== Oryza sativa LOC_Os03g62600 – Os03g0843100 protein ==

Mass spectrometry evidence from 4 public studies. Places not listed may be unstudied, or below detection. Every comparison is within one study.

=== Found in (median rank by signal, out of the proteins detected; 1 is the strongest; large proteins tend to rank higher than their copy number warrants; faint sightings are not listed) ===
- leaf (Oryza sativa with Magnaporthe oryzae): #580 of 2300 (1 study)
- leaf: #1300 of 4500 (2 studies, 1100 to 1400)
- anther: #970 of 1700 (1 study)
- shoot: #2300 of 4300 (1 study)
- shoot (Oryza sativa with Rhizoctonia solani): #2300 of 4300 (1 study)

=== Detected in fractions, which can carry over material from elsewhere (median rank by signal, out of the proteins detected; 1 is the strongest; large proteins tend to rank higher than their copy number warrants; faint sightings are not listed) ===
- shoot, extracellular vesicles (Oryza sativa with Rhizoctonia solani): #800 of 3300 (1 study)
- shoot, extracellular vesicles: #920 of 3900 (1 study)